## 7-Hydroxycoumarin sulfate

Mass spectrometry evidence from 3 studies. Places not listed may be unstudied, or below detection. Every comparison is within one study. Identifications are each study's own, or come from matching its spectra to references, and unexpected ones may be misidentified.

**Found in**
- jejunum lumen (Homo sapiens): 1 study
- intestinal lumen (Homo sapiens): 1 study
- urine (Homo sapiens): 1 study